# CstF-64 (Cleavage stimulation factor 64 kilodalton subunit) in Drosophila melanogaster [Q9VE52]

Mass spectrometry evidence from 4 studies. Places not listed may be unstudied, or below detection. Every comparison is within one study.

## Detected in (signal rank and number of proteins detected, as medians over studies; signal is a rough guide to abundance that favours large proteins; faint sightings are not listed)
S2R+ cells  #1900 of 4200 (1 study)
whole body  #2100 of 3100 (1 study)
head  #2800 of 5300 (1 study)

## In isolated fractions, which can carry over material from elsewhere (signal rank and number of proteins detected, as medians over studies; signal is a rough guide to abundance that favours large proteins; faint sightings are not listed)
embryo, nucleus  #240 of 3600 (1 study)